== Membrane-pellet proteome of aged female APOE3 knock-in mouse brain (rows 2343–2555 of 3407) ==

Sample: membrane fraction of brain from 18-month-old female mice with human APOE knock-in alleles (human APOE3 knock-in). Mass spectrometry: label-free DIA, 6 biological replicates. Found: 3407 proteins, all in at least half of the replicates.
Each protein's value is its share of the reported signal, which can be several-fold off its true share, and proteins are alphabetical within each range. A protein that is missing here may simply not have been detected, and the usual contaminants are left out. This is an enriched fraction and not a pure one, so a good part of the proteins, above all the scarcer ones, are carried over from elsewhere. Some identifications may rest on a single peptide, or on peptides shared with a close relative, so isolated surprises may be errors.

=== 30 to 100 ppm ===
gene	accession	protein	usual location
Abhd17b	Q7M759	Alpha/beta hydrolase domain-containing protein 17B	cell membrane and recycling endosome membrane
Actr10	Q9QZB7	Actin-related protein 10	cytoplasm and cytoskeleton
Adgrg1	Q8K209	Adhesion G-protein coupled receptor G1	cell membrane and secreted
Adss1	P28650	Adenylosuccinate synthetase isozyme 1	cytoplasm and membrane
Agfg2	Q80WC7	Arf-GAP domain and FG repeat-containing protein 2	
Ago2	Q8CJG0	Protein argonaute-2	cytoplasm and p-body
Aimp2	Q8R010	Aminoacyl tRNA synthase complex-interacting multifunctional protein 2	cytoplasm and cytosol
Aip	O08915	AH receptor-interacting protein	cytoplasm
Akr7a2	Q8CG76	Aflatoxin B1 aldehyde reductase member 2	mitochondrion and Golgi
Apex1	P28352	DNA repair nuclease/redox regulator APEX1	nucleus and nucleolus
Arhgef33	Q8BW86	Rho guanine nucleotide exchange factor 33	
Arhgef4	Q7TNR9	Rho guanine nucleotide exchange factor 4	cytoplasm
Bckdk	O55028	Branched-chain alpha-ketoacid dehydrogenase kinase	mitochondrion
Bcr	Q6PAJ1	Breakpoint cluster region protein	postsynaptic density and cell projection
Blvra	Q9CY64	Biliverdin reductase A	cytoplasm and cytosol
Capn2	O08529	Calpain-2 catalytic subunit	cytoplasm and cell membrane
Caprin1	Q60865	Caprin-1	cytoplasm and cytoplasmic ribonucleoprotein granule
Carmil2	Q3V3V9	Capping protein, Arp2/3 and myosin-I linker protein 2	cytoplasm and cytoskeleton
Cbr2	P08074	Carbonyl reductase [NADPH] 2	mitochondrion
Cbx3	P23198	Chromobox protein homolog 3	nucleus
Cdkl5	Q3UTQ8	Cyclin-dependent kinase-like 5	nucleus and cytoplasm
Cend1	Q9JKC6	Cell cycle exit and neuronal differentiation protein 1	membrane
Coasy	Q9DBL7	Bifunctional coenzyme A synthase	cytoplasm and mitochondrion
Cox15	Q8BJ03	Heme A synthase COX15	mitochondrion
Csnk1a1	Q8BK63	Casein kinase I isoform alpha	cytoplasm and cytoskeleton
Csnk1e	Q9JMK2	Casein kinase I isoform epsilon	cytoplasm and nucleus
Cspg4	Q8VHY0	Chondroitin sulfate proteoglycan 4	cell membrane and apical cell membrane
Cst3	P21460	Cystatin-C	secreted
Cul3	Q9JLV5	Cullin-3	nucleus and Golgi
Dmd	P11531	Dystrophin	cell membrane and sarcolemma
Dmwd	Q08274	Dystrophia myotonica WD repeat-containing protein	cytoplasm and nucleus
Dnaja4	Q9JMC3	DnaJ homolog subfamily A member 4	membrane
Drg2	Q9QXB9	Developmentally-regulated GTP-binding protein 2	nucleus and cytoplasm
Ech1	O35459	Delta(3,5)-Delta(2,4)-dienoyl-CoA isomerase, mitochondrial	mitochondrion and peroxisome
Echdc1	Q9D9V3	Ethylmalonyl-CoA decarboxylase	cytoplasm and cytosol
Eea1	Q8BL66	Early endosome antigen 1	cytoplasm and early endosome membrane
Eif2s2	Q99L45	Eukaryotic translation initiation factor 2 subunit 2	cytoplasm and cytosol
Eif3d	O70194	Eukaryotic translation initiation factor 3 subunit D	cytoplasm
FAM120A	Q6A0A9	Constitutive coactivator of PPAR-gamma-like protein 1	cytoplasm and cell membrane
Fam171b	Q14CH0	Protein FAM171B	cytoplasmic granule and membrane
Fermt2	Q8CIB5	Fermitin family homolog 2	cytoplasm and cell cortex
Fnbp1	Q80TY0	Formin-binding protein 1	cytoplasm and cytoskeleton
Fxr2	Q9WVR4	RNA-binding protein FXR2	cytoplasm and cytoplasmic ribonucleoprotein granule
Gfpt2	Q9Z2Z9	Glutamine--fructose-6-phosphate aminotransferase [isomerizing] 2	
Golga3	P55937	Golgin subfamily A member 3	cytoplasm and Golgi
Gpr37l1	Q99JG2	G-protein coupled receptor 37-like 1	cell membrane and cell projection
Grk6	O70293	G protein-coupled receptor kinase 6	membrane
Gstk1	Q9DCM2	Glutathione S-transferase kappa 1	mitochondrion
Hgs	Q99LI8	Hepatocyte growth factor-regulated tyrosine kinase substrate	cytoplasm and early endosome membrane
Hhatl	Q9D1G3	Protein-cysteine N-palmitoyltransferase HHAT-like protein	endoplasmic reticulum
Htt	P42859	Huntingtin	cytoplasm and nucleus
Iba57	Q8CAK1	Iron-sulfur cluster assembly factor IBA57, mitochondrial	mitochondrion
Itfg1	Q99KW9	T-cell immunomodulatory protein	secreted and membrane
Kars1	Q99MN1	Lysine--tRNA ligase	cytoplasm and cytosol
Kifbp	Q6ZPU9	KIF-binding protein	cytoplasm and cytoskeleton
Kpna4	O35343	Importin subunit alpha-3	cytoplasm and nucleus
Lama2	Q60675	Laminin subunit alpha-2	secreted and extracellular space
Lamp1	P11438	Lysosome-associated membrane glycoprotein 1	lysosome and endosome membrane
Limch1	Q3UH68	LIM and calponin homology domains-containing protein 1	cytoplasm and cytoskeleton
Lsm8	Q6ZWM4	U6 snRNA-associated Sm-like protein LSm8	nucleus
Map2k7	Q8CE90	Dual specificity mitogen-activated protein kinase kinase 7	nucleus and cytoplasm
Map6d1	Q14BB9	MAP6 domain-containing protein 1	Golgi and cytoplasm
Mrps31	Q61733	Small ribosomal subunit protein mS31	mitochondrion
Mrs2	Q5NCE8	Magnesium transporter MRS2 homolog, mitochondrial	mitochondrion
Nedd4	P46935	E3 ubiquitin-protein ligase NEDD4	cytoplasm and nucleus
Nlgn1	Q99K10	Neuroligin-1	cell membrane and postsynaptic density
Nmt1	O70310	Glycylpeptide N-tetradecanoyltransferase 1	cytoplasm and cytosol
Nudt3	Q9JI46	Diphosphoinositol polyphosphate phosphohydrolase 1	cytoplasm and nucleus
Opalin	Q7M750	Opalin	cell membrane
Pcbp3	P57722	Poly(rC)-binding protein 3	cytoplasm
Pi4k2a	Q2TBE6	Phosphatidylinositol 4-kinase type 2-alpha	Golgi and membrane raft
Plch2	A2AP18	1-phosphatidylinositol 4,5-bisphosphate phosphodiesterase eta-2	cytoplasm and cell membrane
Plgrkt	Q9D3P8	Plasminogen receptor (KT)	cell membrane
Plk1	Q07832	Serine/threonine-protein kinase PLK1	nucleus and chromosome
Ppp2r1b	Q7TNP2	Serine/threonine-protein phosphatase 2A 65 kDa regulatory subunit A beta isoform	
Prune1	Q8BIW1	Exopolyphosphatase PRUNE1	cytoplasm and nucleus
Ptcd3	Q14C51	Small ribosomal subunit protein mS39	mitochondrion
Q9CPS8	Q9CPS8	Small membrane A-kinase anchor protein	cell membrane
Rabl6	Q5U3K5	Rab-like protein 6	nucleus and cytoplasm
Rae1	Q8C570	mRNA export factor	cytoplasm and nucleus
Reps2	Q80XA6	RalBP1-associated Eps domain-containing protein 2	cytoplasm
Retreg3	Q9CQV4	Reticulophagy regulator 3	endoplasmic reticulum
Rps15	P62843	Small ribosomal subunit protein uS19	cytoplasm
Sap18	O55128	Histone deacetylase complex subunit SAP18	nucleus and cytoplasm
Scfd1	Q8BRF7	Sec1 family domain-containing protein 1	cytoplasm and endoplasmic reticulum
Scrn3	Q3TMH2	Secernin-3	
Sdc3	Q64519	Syndecan-3	cell membrane
Sec23a	Q01405	Protein transport protein Sec23A	cytoplasmic vesicle and copii-coated vesicle membrane
Sema4a	Q62178	Semaphorin-4A	cell membrane
Sgta	Q8BJU0	Small glutamine-rich tetratricopeptide repeat-containing protein alpha	cytoplasm and nucleus
Slc30a1	Q60738	Proton-coupled zinc antiporter SLC30A1	cell membrane and basolateral cell membrane
Smarca4	Q3TKT4	SWI/SNF-related matrix-associated actin-dependent regulator of chromatin subfamily A member 4	nucleus
Smarcc2	Q6PDG5	SWI/SNF complex subunit SMARCC2	nucleus
Snrnp40	Q6PE01	U5 small nuclear ribonucleoprotein 40 kDa protein	nucleus
Srrt	Q99MR6	Serrate RNA effector molecule homolog	nucleus and nucleoplasm
Stx17	Q9D0I4	Syntaxin-17	endoplasmic reticulum and smooth endoplasmic reticulum membrane
Suox	Q8R086	Sulfite oxidase, mitochondrial	mitochondrion
Surf1	P09925	Surfeit locus protein 1	mitochondrion
Sypl1	O09117	Synaptophysin-like protein 1	cytoplasmic vesicle membrane and melanosome
Taok2	Q6ZQ29	Serine/threonine-protein kinase TAO2	cytoplasmic vesicle membrane and cytoplasm
Tapt1	Q4VBD2	Transmembrane anterior posterior transformation protein 1	cytoplasm and cytoskeleton
Tbc1d24	Q3UUG6	TBC1 domain family member 24	cell membrane and cytoplasm
Tbrg4	Q91YM4	FAST kinase domain-containing protein 4	mitochondrion
Thop1	Q8C1A5	Thimet oligopeptidase	cytoplasm
Tmem256	Q5F285	Transmembrane protein 256	membrane
Tnks1bp1	P58871	182 kDa tankyrase-1-binding protein	nucleus and cytoplasm
Tnpo2	Q99LG2	Transportin-2	cytoplasm and nucleus
Trappc9	Q3U0M1	Trafficking protein particle complex subunit 9	Golgi and endoplasmic reticulum
Trnt1	Q8K1J6	CCA tRNA nucleotidyltransferase 1, mitochondrial	mitochondrion and cytoplasm
Tsg101	Q61187	Tumor susceptibility gene 101 protein	cytoplasm and early endosome membrane
Tubg1	P83887	Tubulin gamma-1 chain	cytoplasm and cytoskeleton
Ube2d2	P62838	Ubiquitin-conjugating enzyme E2 D2	
Ube2j1	Q9JJZ4	Ubiquitin-conjugating enzyme E2 J1	endoplasmic reticulum
Ube2m	P61082	NEDD8-conjugating enzyme Ubc12	
Ubr4	A2AN08	E3 ubiquitin-protein ligase UBR4	cytoplasm and cytoskeleton
Usp7	Q6A4J8	Ubiquitin carboxyl-terminal hydrolase 7	nucleus and cytoplasm
Vgf	Q0VGU4	Neurosecretory protein VGF	secreted and cytoplasmic vesicle
Vwa1	Q8R2Z5	von Willebrand factor A domain-containing protein 1	secreted and extracellular space
Wasl	Q91YD9	Actin nucleation-promoting factor WASL	cytoplasm and cytoskeleton
Yme1l1	O88967	ATP-dependent zinc metalloprotease YME1L1	mitochondrion
Znf512	Q69Z99	Zinc finger protein 512	nucleus

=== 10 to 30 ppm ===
gene	accession	description	usual location
Acat2	Q8CAY6	Acetyl-CoA acetyltransferase, cytosolic	cytoplasm and cytosol
Adss2	P46664	Adenylosuccinate synthetase isozyme 2	cytoplasm and mitochondrion
Agfg1	Q8K2K6	Arf-GAP domain and FG repeat-containing protein 1	nucleus and cytoplasmic vesicle
Apbb1	Q9QXJ1	Amyloid beta precursor protein binding family B member 1	cell membrane and cytoplasm
App	P12023	Amyloid-beta precursor protein	cell membrane and membrane
Araf	P04627	Serine/threonine-protein kinase A-Raf	
Astn2	Q80Z10	Astrotactin-2	membrane and perikaryon
Bmpr2	O35607	Bone morphogenetic protein receptor type-2	cell membrane
Brinp1	Q920P3	BMP/retinoic acid-inducible neural-specific protein 1	cytoplasm
Brinp2	Q6DFY8	BMP/retinoic acid-inducible neural-specific protein 2	secreted
Btf3	Q64152	Transcription factor BTF3	cytoplasm and nucleus
Btf3l4	Q9CQH7	Transcription factor BTF3 homolog 4	
Ccdc127	Q3TC33	Coiled-coil domain-containing protein 127	
Cep170	Q6A065	Centrosomal protein of 170 kDa	cytoplasm and cytoskeleton
Ckm	P07310	Creatine kinase M-type	cytoplasm
Clint1	Q99KN9	Clathrin interactor 1	cytoplasm and perinuclear region
Cnnm2	Q3TWN3	Metal transporter CNNM2	cell membrane
Copz1	P61924	Coatomer subunit zeta-1	cytoplasm and Golgi
Cox20	Q9D7J4	Cytochrome c oxidase assembly protein COX20, mitochondrial	mitochondrion
Cpne2	P59108	Copine-2	cytoplasm and nucleus
Crip2	Q9DCT8	Cysteine-rich protein 2	
Csnk2a2	O54833	Casein kinase II subunit alpha'	nucleus and cytoplasm
Cstf2	Q8BIQ5	Cleavage stimulation factor subunit 2	nucleus
Diras1	Q91Z61	GTP-binding protein Di-Ras1	cell membrane
Dnajc3	Q91YW3	DnaJ homolog subfamily C member 3	endoplasmic reticulum
Edf1	Q9JMG1	Endothelial differentiation-related factor 1	cytoplasm and nucleus
Eprs1	Q8CGC7	Bifunctional glutamate/proline--tRNA ligase	cytoplasm and cytosol
Evl	P70429	Ena/VASP-like protein	cytoplasm and cytoskeleton
Fbll1	Q80WS3	RNA 2'-O-methyltransferase FBLL1	nucleus and nucleolus
Golga7	Q91W53	Golgin subfamily A member 7	Golgi
Gtpbp1	O08582	GTP-binding protein 1	cytoplasm
Hap1	O35668	Huntingtin-associated protein 1	cytoplasm and presynapse
Hdac2	P70288	Histone deacetylase 2	nucleus and cytoplasm
Hebp1	Q9R257	Heme-binding protein 1	cytoplasm
Hectd3	Q3U487	E3 ubiquitin-protein ligase HECTD3	cytoplasm and perinuclear region
Hsdl2	Q2TPA8	Hydroxysteroid dehydrogenase-like protein 2	peroxisome and mitochondrion
Impdh2	P24547	Inosine-5'-monophosphate dehydrogenase 2	cytoplasm and nucleus
Kazn	Q69ZS8	Kazrin	cell junction and nucleus
Krt18	P05784	Keratin, type I cytoskeletal 18	nucleus and cytoplasm
Lemd3	Q9WU40	Inner nuclear membrane protein Man1	nucleus
Lgalsl	Q8VED9	Galectin-related protein	
Magi1	Q6RHR9	Membrane-associated guanylate kinase, WW and PDZ domain-containing protein 1	cytoplasm and cell membrane
Manf	Q9CXI5	Mesencephalic astrocyte-derived neurotrophic factor	secreted and endoplasmic reticulum
Mark4	Q8CIP4	MAP/microtubule affinity-regulating kinase 4	cytoplasm and cytoskeleton
Mobp	Q9D2P8	Myelin-associated oligodendrocyte basic protein	cytoplasm and perinuclear region
Mrpl10	Q3TBW2	Large ribosomal subunit protein uL10m	mitochondrion
Mrps21	P58059	Small ribosomal subunit protein bS21m	mitochondrion
Mrps22	Q9CXW2	Small ribosomal subunit protein mS22	mitochondrion
Mrps7	Q80X85	Small ribosomal subunit protein uS7m	mitochondrion
Naa15	Q80UM3	N-alpha-acetyltransferase 15, NatA auxiliary subunit	cytoplasm and nucleus
Nit2	Q9JHW2	Omega-amidase NIT2	cytoplasm
Nos1	Q9Z0J4	Nitric oxide synthase 1	cell membrane and sarcolemma
Npc1	O35604	NPC intracellular cholesterol transporter 1	late endosome membrane and lysosome
Nt5c	Q9JM14	5'(3')-deoxyribonucleotidase, cytosolic type	cytoplasm
Numa1	E9Q7G0	Nuclear mitotic apparatus protein 1	nucleus and nucleoplasm
Oga	Q9EQQ9	Protein O-GlcNAcase	cytoplasm and nucleus
Pdzd8	B9EJ80	PDZ domain-containing protein 8	endoplasmic reticulum
Pgam5	Q8BX10	Serine/threonine-protein phosphatase PGAM5, mitochondrial	mitochondrion
Pgd	Q9DCD0	6-phosphogluconate dehydrogenase, decarboxylating	cytoplasm
Pgp	Q8CHP8	Glycerol-3-phosphate phosphatase	
Pip4k2c	Q91XU3	Phosphatidylinositol 5-phosphate 4-kinase type-2 gamma	endoplasmic reticulum and cytoplasm
Plxna2	P70207	Plexin-A2	cell membrane
Ppm1e	Q80TL0	Protein phosphatase 1E	nucleus and cytoplasm
Ppp1r21	Q3TDD9	Protein phosphatase 1 regulatory subunit 21	early endosome
Prep	Q9QUR6	Prolyl endopeptidase	cytoplasm
Pygl	Q9ET01	Glycogen phosphorylase, liver form	cytoplasm and cytosol
Ralb	Q9JIW9	Ras-related protein Ral-B	cell membrane and midbody
Ralgapa1	Q6GYP7	Ral GTPase-activating protein subunit alpha-1	cytoplasm and nucleus
Rgs8	Q8BXT1	Regulator of G-protein signaling 8	cell membrane and membrane
Rheb	Q921J2	GTP-binding protein Rheb	endomembrane system and lysosome
Rhoc	Q62159	Rho-related GTP-binding protein RhoC	cell membrane and cleavage furrow
Rims2	Q9EQZ7	Regulating synaptic membrane exocytosis protein 2	synapse and synaptosome
Rnh1	Q91VI7	Ribonuclease inhibitor	cytoplasm and nucleus
Sarm1	Q6PDS3	NAD(+) hydrolase SARM1	cytoplasm and cell projection
Sec14l1	A8Y5H7	SEC14-like protein 1	cytoplasm and Golgi
Sh3bgrl	Q9JJU8	Adapter Sh3bgrl	cytoplasm and cytosol
Sh3bgrl3	Q91VW3	SH3 domain-binding glutamic acid-rich-like protein 3	cytoplasm and cytosol
Slc18a2	Q8BRU6	Synaptic vesicular amine transporter	cytoplasmic vesicle and secretory vesicle
Smarce1	O54941	SWI/SNF-related matrix-associated actin-dependent regulator of chromatin subfamily E member 1	nucleus
Sorcs2	Q9EPR5	VPS10 domain-containing receptor SorCS2	cell membrane and cell projection
Stam	P70297	Signal transducing adapter molecule 1	cytoplasm and early endosome membrane
Szt2	A2A9C3	KICSTOR complex protein SZT2	lysosome and peroxisome
Tdrkh	Q80VL1	Tudor and KH domain-containing protein	cytoplasm and mitochondrion
Ube2d3	P61079	Ubiquitin-conjugating enzyme E2 D3	cell membrane and endosome membrane
Ube2k	P61087	Ubiquitin-conjugating enzyme E2 K	cytoplasm
Ufl1	Q8CCJ3	E3 UFM1-protein ligase 1	endoplasmic reticulum and cytoplasm
Vamp4	O70480	Vesicle-associated membrane protein 4	Golgi
Vbp1	P61759	Prefoldin subunit 3	cytoplasm and nucleus
Vcam1	P29533	Vascular cell adhesion protein 1	cell membrane and secreted
Vti1b	O88384	Vesicle transport through interaction with t-SNAREs homolog 1B	early endosome membrane and late endosome membrane
Xpnpep1	Q6P1B1	Xaa-Pro aminopeptidase 1	cytoplasm and cytosol
Yars2	Q8BYL4	Tyrosine--tRNA ligase, mitochondrial	mitochondrion